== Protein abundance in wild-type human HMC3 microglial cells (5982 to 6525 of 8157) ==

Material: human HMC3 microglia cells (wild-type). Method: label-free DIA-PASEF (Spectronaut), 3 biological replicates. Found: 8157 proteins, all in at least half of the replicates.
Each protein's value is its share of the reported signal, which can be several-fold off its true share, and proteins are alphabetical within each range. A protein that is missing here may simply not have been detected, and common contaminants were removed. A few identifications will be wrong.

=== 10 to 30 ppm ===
A0A6Q8PF18 (Tripartite motif-containing protein 2); ABHD17B (Alpha/beta hydrolase domain-containing protein 17B); ABLIM1 (Actin-binding LIM protein 1); ABLIM3 (Actin-binding LIM protein 3); ABRAXAS1 (BRCA1-A complex subunit Abraxas 1); ACBD7 (Acyl-CoA-binding domain-containing protein 7); ACP6 (Lysophosphatidic acid phosphatase type 6); ACTR8 (Actin-related protein 8); ADAM15 (Disintegrin and metalloproteinase domain-containing protein 15); ADNP2 (Activity-dependent neuroprotector homeobox protein 2); AEBP2 (Zinc finger protein AEBP2); AFF1 (AF4/FMR2 family member 1); AGAP1 (Arf-GAP with GTPase, ANK repeat and PH domain-containing protein 1); AGFG2 (Arf-GAP domain and FG repeat-containing protein 2); AGPAT5 (1-acyl-sn-glycerol-3-phosphate acyltransferase epsilon); AHR (Aryl hydrocarbon receptor); AKAP10 (A-kinase anchor protein 10, mitochondrial); ALAS1 (5-aminolevulinate synthase, non-specific, mitochondrial); ALG11 (GDP-Man:Man(3)GlcNAc(2)-PP-Dol alpha-1,2-mannosyltransferase); ALMS1 (Centrosome-associated protein ALMS1); AMMECR1L (AMMECR1-like protein); ANGEL2 (Protein angel homolog 2); ANKRD54 (Ankyrin repeat domain-containing protein 54); AP3S2 (AP-3 complex subunit sigma-2).
APC (Adenomatous polyposis coli protein); ARID4B (AT-rich interactive domain-containing protein 4B); ARK2N (Protein ARK2N); ARL10 (ADP-ribosylation factor-like protein 10); ARL4C (ADP-ribosylation factor-like protein 4C); ARPIN (Arpin); ASXL1 (Polycomb group protein ASXL1); ATF2 (Cyclic AMP-dependent transcription factor ATF-2); ATF6B (Cyclic AMP-dependent transcription factor ATF-6 beta); ATG12 (Ubiquitin-like protein ATG12); ATG16L1 (Autophagy-related protein 16-1); ATG2B (Autophagy-related protein 2 homolog B); ATL1 (Atlastin-1); ATN1 (Atrophin-1); ATP11B (Phospholipid-transporting ATPase IF); ATP8B1 (Phospholipid-transporting ATPase IC); ATP9A (Probable phospholipid-transporting ATPase IIA); AZI2 (5-azacytidine-induced protein 2); B7Z4C7 (cDNA FLJ57321, moderately similar to Moesin); BLOC1S1 (Biogenesis of lysosome-related organelles complex 1 subunit 1); BLTP3B (Bridge-like lipid transfer protein family member 3B); BNIP2 (BCL2/adenovirus E1B 19 kDa protein-interacting protein 2); BORCS6 (BLOC-1-related complex subunit 6); BRI3BP (BRI3-binding protein).
BRSK2 (Serine/threonine-protein kinase BRSK2); BTD (Biotinidase); BTN3A3 (Butyrophilin subfamily 3 member A3); C0LQF2 (deoxyribonuclease II); C14orf119 (Uncharacterized protein C14orf119); C6orf120 (UPF0669 protein C6orf120); CABIN1 (Calcineurin-binding protein cabin-1); CAPN7 (Calpain-7); CARD19 (Caspase recruitment domain-containing protein 19); CARS2 (Probable cysteine--tRNA ligase, mitochondrial); CASTOR2 (Cytosolic arginine sensor for mTORC1 subunit 2); CCDC127 (Coiled-coil domain-containing protein 127); CCDC28B (Coiled-coil domain-containing protein 28B); CCDC32 (Coiled-coil domain-containing protein 32); CCDC8 (Coiled-coil domain containing 8); CCDC82 (Coiled-coil domain-containing protein 82); CCP110 (Centriolar coiled-coil protein of 110 kDa); CCSER2 (Serine-rich coiled-coil domain-containing protein 2); CD320 (CD320 antigen); CD58 (Lymphocyte function-associated antigen 3); CDC25B (M-phase inducer phosphatase 2); CDCA3 (Cell division cycle-associated protein 3); CELSR1 (Cadherin EGF LAG seven-pass G-type receptor 1); CENPP (Centromere protein P).
CEP170B (Centrosomal protein of 170 kDa protein B); CEP78 (Centrosomal protein of 78 kDa); CHCHD4 (Mitochondrial intermembrane space import and assembly protein 40); CHD7 (Chromodomain-helicase-DNA-binding protein 7); CHKA (Choline kinase alpha); CHMP4A (Charged multivesicular body protein 4a); CIB1 (Calcium and integrin-binding protein 1); CLCN3 (H(+)/Cl(-) exchange transporter 3); CLK2 (Dual specificity protein kinase CLK2); CLN5 (Bis(monoacylglycero)phosphate synthase CLN5); CMC4 (Cx9C motif-containing protein 4); CNNM2 (Metal transporter CNNM2); CNNM3 (Metal transporter CNNM3); CNOT6 (CCR4-NOT transcription complex subunit 6); CNST (Consortin); COL5A2 (Collagen alpha-2(V) chain); COL7A1 (Collagen alpha-1(VII) chain); COQ3 (Ubiquinone biosynthesis O-methyltransferase, mitochondrial); COQ8A (Atypical kinase COQ8A, mitochondrial); COX18 (Cytochrome c oxidase assembly protein COX18, mitochondrial); CRBN (Protein cereblon); CRCP (DNA-directed RNA polymerase III subunit RPC9); CREB3L2 (Cyclic AMP-responsive element-binding protein 3-like protein 2); CRYAB (Alpha-crystallin B chain).
CUL9 (Cullin-9); CYREN (Cell cycle regulator of non-homologous end joining); DAD1 (Dolichyl-diphosphooligosaccharide--protein glycosyltransferase subunit DAD1); DAPK3 (Death-associated protein kinase 3); DCAF15 (DDB1- and CUL4-associated factor 15); DCAF5 (DDB1- and CUL4-associated factor 5); DCUN1D3 (DCN1-like protein 3); DCUN1D4 (DCN1-like protein 4); DDX11 (ATP-dependent DNA helicase DDX11); DDX59 (Probable ATP-dependent RNA helicase DDX59); DENND4A (C-myc promoter-binding protein); DENND6A (Protein DENND6A); DESI1 (Desumoylating isopeptidase 1); DHRS11 (Dehydrogenase/reductase SDR family member 11); DIAPH2 (Protein diaphanous homolog 2); DNAJC1 (DnaJ homolog subfamily C member 1); DNAJC14 (DnaJ homolog subfamily C member 14); DNAJC19 (Mitochondrial import inner membrane translocase subunit TIM14); DPF1 (Zinc finger protein neuro-d4); DPF3 (Zinc finger protein DPF3); DPP7 (Dipeptidyl peptidase 2); DUS1L (tRNA-dihydrouridine(16/17) synthase [NAD(P)(+)]-like); DVL3 (Segment polarity protein dishevelled homolog DVL-3); E2F1 (Transcription factor E2F1).
EAPP (E2F-associated phosphoprotein); EBP (3-beta-hydroxysteroid-Delta(8),Delta(7)-isomerase); ECM1 (Extracellular matrix protein 1); EDRF1 (Erythroid differentiation-related factor 1); EIF5A2 (Eukaryotic translation initiation factor 5A-2); ELOVL1 (Very long chain fatty acid elongase 1); ELP6 (Elongator complex protein 6); EMP3 (Epithelial membrane protein 3); ESS2 (Splicing factor ESS-2 homolog); FAM118A (Protein FAM118A); FAM177A1 (Protein FAM177A1); FAM32A (Protein FAM32A); FAM83G (Protein FAM83G); FAM83H (Protein FAM83H); FBRS (Fibrosin); FBXL3 (F-box/LRR-repeat protein 3); FBXO11 (F-box only protein 11); FBXO5 (F-box only protein 5); FBXO6 (F-box only protein 6); FBXW5 (F-box/WD repeat-containing protein 5); FGFR4 (Fibroblast growth factor receptor 4); FHIP1B (FHF complex subunit HOOK-interacting protein 1B); FHIP2B (FHF complex subunit HOOK-interacting protein 2B); FKBPL (FK506-binding protein-like).
FNBP1 (Formin-binding protein 1); FSAF1 (40S small subunit processome assembly factor 1); FTL (Ferritin light chain); GALNT6 (Polypeptide N-acetylgalactosaminyltransferase 6); GDAP2 (Ganglioside-induced differentiation-associated protein 2); GJC1 (Gap junction gamma-1 protein); GLYCTK (Glycerate kinase); GNG5 (Guanine nucleotide-binding protein G(I)/G(S)/G(O) subunit gamma-5); GOLGA1 (Golgi autoantigen, golgin subfamily a, 1, isoform CRA_a); GORAB (RAB6-interacting golgin); GORASP1 (Golgi reassembly-stacking protein 1); GPATCH1 (G patch domain-containing protein 1); GPD1L (Glycerol-3-phosphate dehydrogenase 1-like protein); GPRC5C (G-protein coupled receptor family C group 5 member C); GSE1 (Genetic suppressor element 1); GSKIP (GSK3B-interacting protein); GSTT1 (Glutathione S-transferase theta-1); GUSB (Beta-glucuronidase); HABP4 (Intracellular hyaluronan-binding protein 4); HDAC3 (Histone deacetylase 3); HEATR5A (HEAT repeat-containing protein 5A); HECA (Headcase protein homolog); HENMT1 (Small RNA 2'-O-methyltransferase); HLA-C (HLA class I histocompatibility antigen, C alpha chain).
HLCS (Biotin--protein ligase); HMGA2 (High mobility group AT-hook 2); HPSE (Heparanase, isoform CRA_a); HSP90AB3P (Putative heat shock protein HSP 90-beta-3); IFRD1 (Interferon-related developmental regulator 1); IFT122 (Intraflagellar transport 122); IFT172 (Intraflagellar transport protein 172 homolog); IFT46 (Intraflagellar transport protein 46 homolog); IFT80 (Intraflagellar transport protein 80 homolog); IFT81 (Intraflagellar transport protein 81 homolog); IGF1R (Insulin-like growth factor 1 receptor); IL6ST (Interleukin-6 receptor subunit beta); INO80B (INO80 complex subunit B); INTS15 (Integrator complex subunit 15); IQCJ-SCHIP1/SCHIP1 (IQCJ-SCHIP1 readthrough transcript protein); IREB2 (Iron-responsive element-binding protein 2); IRF7 (Interferon regulatory factor 7); ISCA1 (Iron-sulfur cluster assembly 1 homolog, mitochondrial); ITFG1 (T-cell immunomodulatory protein); ITGB5 (Integrin beta-5); ITGB8 (Integrin beta-8); ITPRIP (Inositol 1,4,5-trisphosphate receptor-interacting protein); JMJD7 (Bifunctional peptidase and (3S)-lysyl hydroxylase JMJD7); KANSL2 (KAT8 regulatory NSL complex subunit 2).
KCTD3 (BTB/POZ domain-containing protein KCTD3); KHDC4 (KH homology domain-containing protein 4); KHNYN (Protein KHNYN); KIAA1143 (Uncharacterized protein KIAA1143); KIF16B (Kinesin family member 16B); KIF18A (Kinesin-like protein KIF18A); KIF21A (Kinesin-like protein KIF21A); KLHL36 (Kelch-like protein 36); LAGE3 (EKC/KEOPS complex subunit LAGE3); LAMB2 (Laminin subunit beta-2); LARP1B (La ribonucleoprotein 1B); LARP6 (La-related protein 6); LDB1 (LIM domain-binding protein 1); LMBRD2 (G-protein coupled receptor-associated protein LMBRD2); LRCH1 (Leucine-rich repeat and calponin homology domain-containing protein 1); LRRC20 (Leucine-rich repeat-containing protein 20); LRRC8C (Volume-regulated anion channel subunit LRRC8C); LRRN4 (Leucine-rich repeat neuronal protein 4); LTV1 (Protein LTV1 homolog); LY75/CD302 (Lymphocyte antigen 75); LZTR1 (Leucine-zipper-like transcriptional regulator 1); LZTS2 (Leucine zipper putative tumor suppressor 2); MAN1A2 (Mannosyl-oligosaccharide 1,2-alpha-mannosidase IB); MANEA (Glycoprotein endo-alpha-1,2-mannosidase).
MAP2K6 (Dual specificity mitogen-activated protein kinase kinase 6); MAP3K2 (Mitogen-activated protein kinase kinase kinase 2); MAP3K3 (Mitogen-activated protein kinase kinase kinase 3); MAP3K4 (Mitogen-activated protein kinase kinase kinase 4); MAPKAP1 (Target of rapamycin complex 2 subunit MAPKAP1); MARF1 (Meiosis regulator and mRNA stability factor 1); MBD4 (Methyl-CpG-binding domain protein 4); MBLAC1 (Metallo-beta-lactamase domain-containing protein 1); MCM10 (Protein MCM10 homolog); MCRS1 (Microspherule protein 1); MCUB (Calcium uniporter regulatory subunit MCUb, mitochondrial); MED28 (Mediator of RNA polymerase II transcription subunit 28); METTL26 (Methyltransferase-like 26); MGAT4B (Alpha-1,3-mannosyl-glycoprotein 4-beta-N-acetylglucosaminyltransferase B); MGAT5 (Alpha-1,6-mannosylglycoprotein 6-beta-N-acetylglucosaminyltransferase A); MOCS1 (Molybdenum cofactor biosynthesis protein 1); MON1B (Vacuolar fusion protein MON1 homolog B); MPHOSPH9 (M-phase phosphoprotein 9); MRC2 (C-type mannose receptor 2); MRPL35 (Large ribosomal subunit protein bL35m); MRPL54 (Large ribosomal subunit protein mL54); MRPS18C (Small ribosomal subunit protein bS18m); MSMO1 (Methylsterol monooxygenase 1); MTSS2 (Protein MTSS 2).
MUS81 (Structure-specific endonuclease subunit MUS81); MYH11 (Myosin-11); MYO10 (Unconventional myosin-X); MYORG (Myogenesis-regulating glycosidase); N4BP1 (NEDD4-binding protein 1); NAT14 (Probable N-acetyltransferase 14); NAXD (ATP-dependent (S)-NAD(P)H-hydrate dehydratase); NBR1 (Next to BRCA1 gene 1 protein); NCOA2 (Nuclear receptor coactivator 2); NCOA4 (Nuclear receptor coactivator 4); NDUFAF1 (Complex I intermediate-associated protein 30, mitochondrial); NFIX (Nuclear factor 1 X-type); NFX1 (Transcriptional repressor NF-X1); NID1 (Nidogen-1); NIN (Ninein); NLRP1 (NACHT, LRR and PYD domains-containing protein 1); NME6 (Nucleoside diphosphate kinase 6); NMRAL1 (NmrA-like family domain-containing protein 1); NOL12 (Nucleolar protein 12); NRM (Nurim); NSRP1 (Nuclear speckle splicing regulatory protein 1); NUDCD3 (NudC domain-containing protein 3); NUDT4 (Diphosphoinositol polyphosphate phosphohydrolase 2); NUDT8 (Mitochondrial coenzyme A diphosphatase NUDT8).
OARD1 (ADP-ribose glycohydrolase OARD1); ODF2 (Outer dense fiber protein 2); OGDHL (2-oxoglutarate dehydrogenase-like, mitochondrial); OGFOD3 (2-oxoglutarate and iron-dependent oxygenase domain-containing protein 3); OPLAH (5-oxoprolinase); ORC6 (Origin recognition complex subunit 6); OSMR (Oncostatin-M-specific receptor subunit beta); PAFAH2 (Platelet-activating factor acetylhydrolase 2, cytoplasmic); PAN3 (PAN2-PAN3 deadenylation complex subunit PAN3); PAQR7 (Membrane progestin receptor alpha); PARS2 (Probable proline--tRNA ligase, mitochondrial); PBX3 (Pre-B-cell leukemia transcription factor 3); PDCD7 (Programmed cell death protein 7); PECR (Peroxisomal trans-2-enoyl-CoA reductase); PEDS1 (Plasmanylethanolamine desaturase 1); PEX11B (Peroxisomal membrane protein 11B); PEX26 (Peroxisome assembly protein 26); PFKFB3 (6-phosphofructo-2-kinase/fructose-2,6-bisphosphatase 3); PHF19 (PHD finger protein 19); PHF8 (Histone lysine demethylase PHF8); PIAS3 (E3 SUMO-protein ligase PIAS3); PIGG (GPI ethanolamine phosphate transferase 2, catalytic subunit); PIGM (GPI alpha-1,4-mannosyltransferase I, catalytic subunit); PIKFYVE (1-phosphatidylinositol 3-phosphate 5-kinase).
PIP4K2A (Phosphatidylinositol 5-phosphate 4-kinase type-2 alpha); PIP4P1 (Type 1 phosphatidylinositol 4,5-bisphosphate 4-phosphatase); PITPNM1 (Membrane-associated phosphatidylinositol transfer protein 1); PLAAT3 (Phospholipase A and acyltransferase 3); PLAU (Plasminogen activator, urokinase, isoform CRA_a); PLEK2 (Pleckstrin-2); PLEKHA2 (Pleckstrin homology domain-containing family A member 2); PLEKHG3 (Pleckstrin homology domain-containing family G member 3); PLXNA3 (Plexin-A3); PNISR (Arginine/serine-rich protein PNISR); PNKD (Probable thioesterase PNKD); PODXL (Podocalyxin); POMGNT2 (Protein O-linked-mannose beta-1,4-N-acetylglucosaminyltransferase 2); PPIP5K1 (Inositol hexakisphosphate and diphosphoinositol-pentakisphosphate kinase 1); PPP1R3D (Protein phosphatase 1 regulatory subunit 3D); PPP2R3A (Serine/threonine-protein phosphatase 2A regulatory subunit B'' subunit alpha); PPP2R3C (Serine/threonine-protein phosphatase 2A regulatory subunit B'' subunit gamma); PRKAR1B (cAMP-dependent protein kinase type I-beta regulatory subunit); PSRC1 (Proline/serine-rich coiled-coil protein 1); PTBP2 (Polypyrimidine tract-binding protein 2); PTGFRN (Prostaglandin F2 receptor negative regulator); PTP4A2 (Protein tyrosine phosphatase type IVA 2); PTPRJ (Receptor-type tyrosine-protein phosphatase eta); PTPRK (Receptor-type tyrosine-protein phosphatase kappa).
PTX3 (Pentraxin-related protein PTX3); Q0EFB6 (Coiled-coil alpha-helical rod protein 1); Q86X69 (Paraoxonase); R3HCC1L (Coiled-coil domain-containing protein R3HCC1L); R3HDM1 (R3H domain-containing protein 1); RAB12 (Ras-related protein Rab-12); RAB20 (Ras-related protein Rab-20); RAB28 (Ras-related protein Rab-28); RAB2B (Ras-related protein Rab-2B); RAB33B (Ras-related protein Rab-33B); RAB43 (Ras-related protein Rab-43); RAD51D (DNA repair protein RAD51 homolog 4); RAD54L (DNA repair and recombination protein RAD54-like); RAPGEF1 (Rap guanine nucleotide exchange factor 1); RASA3 (Ras GTPase-activating protein 3); RASSF2 (Ras association domain-containing protein 2); RBFA (Putative ribosome-binding factor A, mitochondrial); RC3H2 (Roquin-2); REEP3 (Receptor expression-enhancing protein 3); REEP4 (Receptor expression-enhancing protein 4); REEP6 (Receptor expression-enhancing protein 6); RGP1 (RAB6A-GEF complex partner protein 2); RHBDD2 (Rhomboid domain-containing protein 2); RIC1 (Guanine nucleotide exchange factor subunit RIC1).
RIC8B (Chaperone Ric-8B); RILPL2 (RILP-like protein 2); RNF123 (E3 ubiquitin-protein ligase RNF123); RNPEPL1 (Aminopeptidase RNPEPL1); ROBO1 (Roundabout homolog 1); ROGDI (Protein rogdi homolog); RPAIN (RPA-interacting protein); RPP14 (Ribonuclease P protein subunit p14); RSAD1 (Radical S-adenosyl methionine domain-containing protein 1, mitochondrial); RSPRY1 (RING finger and SPRY domain-containing protein 1); RTEL1 (Regulator of telomere elongation helicase 1); RTN4R (Reticulon-4 receptor); RUSC1 (AP-4 complex accessory subunit RUSC1); RWDD2B (RWD domain-containing protein 2B); RYBP (RING1 and YY1-binding protein); S100A3 (Protein S100-A3); S100A4 (Protein S100-A4); SAC3D1 (SAC3 domain containing 1); SAPCD2 (Suppressor APC domain-containing protein 2); SAT2 (SAT2 protein); SCAMP4 (Secretory carrier-associated membrane protein 4); SCAPER (S phase cyclin A-associated protein in the endoplasmic reticulum); SCLY (Selenocysteine lyase); SCYL3 (Protein-associating with the carboxyl-terminal domain of ezrin).
SDC2 (Syndecan-2); SEC22A (Vesicle-trafficking protein SEC22a); SECISBP2 (Selenocysteine insertion sequence-binding protein 2); SELENON (Selenoprotein N); SEMA4C (Semaphorin-4C); SEZ6L2 (Seizure 6-like protein 2); SFT2D3 (Vesicle transport protein SFT2C); SFXN5 (Sideroflexin-5); SH3BGRL (Adapter SH3BGRL); SIK3 (Serine/threonine-protein kinase SIK3); SIRT2 (NAD-dependent protein deacetylase sirtuin-2); SLC27A1 (Long-chain fatty acid transport protein 1); SLC2A3 (Solute carrier family 2, facilitated glucose transporter member 3); SLC30A7 (Zinc transporter 7); SLC33A1 (Acetyl-coenzyme A transporter 1); SLC35B2 (Adenosine 3'-phospho 5'-phosphosulfate transporter 1); SLC35F6 (Solute carrier family 35 member F6); SLC38A2 (Sodium-coupled neutral amino acid symporter 2); SLC7A6OS (Probable RNA polymerase II nuclear localization protein SLC7A6OS); SLFN13 (Schlafen family member 13); SMAD1 (Mothers against decapentaplegic homolog 1); SMIM12 (Small integral membrane protein 12); SMIM26 (Small integral membrane protein 26); SMYD2 (N-lysine methyltransferase SMYD2).
SNRPC (Small nuclear ribonucleoprotein polypeptide C); SNX16 (Sorting nexin-16); SNX21 (Sorting nexin-21); SP1 (Transcription factor Sp1); SP3 (Transcription factor Sp3); SPIN4 (Spindlin-4); SPIRE1 (Protein spire homolog 1); SSNA1 (Microtubule nucleation factor SSNA1); STC2 (Stanniocalcin-2); SYNC (Syncoilin); SYNE3 (Nesprin-3); SYNJ2 (Synaptojanin-2); TADA3 (Transcriptional adapter 3); TAGLN3 (Transgelin-3); TAMM41 (Phosphatidate cytidylyltransferase, mitochondrial); TAOK3 (Serine/threonine-protein kinase TAO3); TBC1D12 (TBC1 domain family member 12); TCEAL4 (Transcription elongation factor A protein-like 4); TECPR2 (Tectonin beta-propeller repeat-containing protein 2); TERF1 (Telomeric repeat-binding factor 1); TEX30 (Testis-expressed protein 30); TFAP2C (Transcription factor AP-2 gamma); TFDP1 (Transcription factor Dp-1); TIMM17A (Mitochondrial import inner membrane translocase subunit Tim17-A).
TIMM29 (Mitochondrial import inner membrane translocase subunit Tim29); TMEM126B (Complex I assembly factor TMEM126B, mitochondrial); TMEM205 (Transmembrane protein 205); TMEM35B (Transmembrane protein 35B); TNFAIP3 (Tumor necrosis factor alpha-induced protein 3); TP53I11 (Tumor protein p53-inducible protein 11); TPPP3 (Tubulin polymerization-promoting protein family member 3); TPRN (Taperin); TPST2 (Protein-tyrosine sulfotransferase 2); TRABD (TraB domain-containing protein); TRAF7 (E3 ubiquitin-protein ligase TRAF7); TRAFD1 (TRAF-type zinc finger domain-containing protein 1); TRERF1 (Transcriptional-regulating factor 1); TRIM37 (E3 ubiquitin-protein ligase TRIM37); TRIM44 (Tripartite motif-containing protein 44); TRMT10A (tRNA methyltransferase 10 homolog A); TRMT61B (tRNA (adenine(58)-N(1))-methyltransferase, mitochondrial); TSPAN15 (Tetraspanin-15); TSPYL2 (Testis-specific Y-encoded-like protein 2); TTL (Tubulin--tyrosine ligase); TUBGCP6 (Gamma-tubulin complex component 6); TUT4 (Terminal uridylyltransferase 4); TWNK (Twinkle mtDNA helicase); TYW1 (S-adenosyl-L-methionine-dependent tRNA 4-demethylwyosine synthase TYW1).
TYW3 (tRNA wybutosine-synthesizing protein 3 homolog); UBE2F (NEDD8-conjugating enzyme UBE2F); UBE2G2 (Ubiquitin-conjugating enzyme E2 G2); UBE2J1 (Ubiquitin-conjugating enzyme E2 J1); UBIAD1 (UbiA prenyltransferase domain-containing protein 1); UBL5 (Ubiquitin-like protein 5); UGGT2 (UDP-glucose:glycoprotein glucosyltransferase 2); ULK1 (Serine/threonine-protein kinase ULK1); UPP1 (Uridine phosphorylase 1); USE1 (Vesicle transport protein USE1); USP3 (Ubiquitin carboxyl-terminal hydrolase 3); USP46 (Ubiquitin carboxyl-terminal hydrolase 46); VAMP5 (Vesicle-associated membrane protein 5); VANGL1 (Vang-like protein 1); VKORC1L1 (vitamin-K-epoxide reductase (warfarin-sensitive)); VMA12 (Vacuolar ATPase assembly protein VMA12); VMA22 (Vacuolar ATPase assembly protein VMA22); WBP4 (WW domain-binding protein 4); WDFY2 (WD repeat and FYVE domain-containing protein 2); WDR13 (WD repeat-containing protein 13); WDR35 (WD repeat-containing protein 35); WDR47 (WD repeat-containing protein 47); WDR62 (WD repeat-containing protein 62); WEE1 (Wee1-like protein kinase).
WIPI2 (WD repeat domain phosphoinositide-interacting protein 2); WWTR1 (WW domain-containing transcription regulator protein 1); YES1 (Tyrosine-protein kinase Yes); ZBTB11 (Zinc finger and BTB domain-containing protein 11); ZBTB48 (Zinc finger and BTB domain-containing protein 48); ZC2HC1A (Zinc finger C2HC domain-containing protein 1A); ZNF280D (Zinc finger protein 280D); ZNF385A (Zinc finger protein 385A); ZNF444 (Zinc finger protein 444); ZNF609 (Zinc finger protein 609); ZNF629 (Zinc finger protein 629); ZRSR2 (U2 small nuclear ribonucleoprotein auxiliary factor 35 kDa subunit-related protein 2); ZZZ3 (ZZ-type zinc finger-containing protein 3).

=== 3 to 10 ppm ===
ABTB2 (Ankyrin repeat and BTB/POZ domain-containing protein 2); ALKBH4 (Alpha-ketoglutarate-dependent dioxygenase alkB homolog 4); AMD1 (S-adenosylmethionine decarboxylase proenzyme); ANKRD39 (Ankyrin repeat domain-containing protein 39); ARHGAP10 (Rho GTPase-activating protein 10); ATP7A (Copper-transporting ATPase 1); ATRN (Attractin); B3KY45 (cDNA FLJ46818 fis, clone TRACH3038399, highly similar to Eukaryotic translation initiation factor2-alpha kinase 3); B4DMJ8 (cDNA FLJ52116, highly similar to Rho-related GTP-binding protein RhoB); C11orf54 (Ester hydrolase C11orf54); C9orf40 (Uncharacterized protein C9orf40).
CCM2 (Cerebral cavernous malformations 2 protein); CD99 (CD99 antigen); CDAN1 (Codanin-1); CDK17 (Cyclin-dependent kinase 17); COMMD5 (COMM domain-containing protein 5); DENND5B (DENN domain-containing protein 5B); DERL2 (Derlin-2); DLG3 (Disks large homolog 3); EFCAB14 (EF-hand calcium-binding domain-containing protein 14); ENPP1 (Ectonucleotide pyrophosphatase/phosphodiesterase family member 1); EXTL3 (Exostosin-like 3).
FBXW8 (F-box/WD repeat-containing protein 8); FEM1C (Protein fem-1 homolog C); GBA1 (Lysosomal acid glucosylceramidase); HIF1A (Hypoxia-inducible factor 1-alpha); HNRNPA1L2 (Heterogeneous nuclear ribonucleoprotein A1-like 2); IFIH1 (Interferon-induced helicase C domain-containing protein 1); IL17RA (Interleukin-17 receptor A); ILRUN (Protein ILRUN); KAZN (Kazrin); KCTD21 (BTB/POZ domain-containing protein KCTD21); KIAA0319L (Dyslexia-associated protein KIAA0319-like protein).
LDHC (L-lactate dehydrogenase C chain); LRP10 (Low-density lipoprotein receptor-related protein 10); METTL5 (rRNA N(6)-adenosine-methyltransferase METTL5); MEX3C (RNA-binding E3 ubiquitin-protein ligase MEX3C); MSI1 (RNA-binding protein Musashi homolog 1); MTFMT (Methionyl-tRNA formyltransferase, mitochondrial); MTRF1 (Peptide chain release factor 1, mitochondrial); NARF (Nuclear prelamin A recognition factor); NFIL3 (Nuclear factor interleukin-3-regulated protein); NUDT18 (8-oxo-dGDP phosphatase NUDT18); PDCL (Phosducin-like protein).
PEX16 (Peroxisomal membrane protein PEX16); PGAP6 (Post-GPI attachment to proteins factor 6); POLR2M (DNA-directed RNA polymerase II subunit GRINL1A); POLR3G (DNA-directed RNA polymerase III subunit RPC7); POMGNT1 (Protein O-linked-mannose beta-1,2-N-acetylglucosaminyltransferase 1); POMP (Proteasome maturation protein); PRR12 (Proline-rich protein 12); PRR4 (Proline-rich protein 4); RCAN2 (Calcipressin-2); RIN3 (Ras and Rab interactor 3); SARDH (Sarcosine dehydrogenase, mitochondrial).
SDHC (Succinate dehydrogenase cytochrome b560 subunit, mitochondrial); SEC11C (Signal peptidase complex catalytic subunit SEC11C); SEPHS2 (Selenide, water dikinase 2); SIM2 (Single-minded homolog 2); SLC38A10 (Solute carrier family 38 member 10); SSH2 (Protein phosphatase Slingshot homolog 2); SWI5 (DNA repair protein SWI5 homolog); TDRD3 (Tudor domain-containing protein 3); TECPR1 (Tectonin beta-propeller repeat-containing protein 1); THNSL1 (Threonine synthase-like 1); TINF2 (TERF1-interacting nuclear factor 2).
TOP1MT (DNA topoisomerase I, mitochondrial); TOR4A (Torsin-4A); TTC9C (Tetratricopeptide repeat protein 9C); TTF1 (Transcription termination factor 1); UMAD1 (UBAP1-MVB12-associated (UMA)-domain containing protein 1); USP54 (Ubiquitin carboxyl-terminal hydrolase 54); VHL (von Hippel-Lindau disease tumor suppressor); XPC (DNA repair protein complementing XP-C cells); ZFAND5 (AN1-type zinc finger protein 5).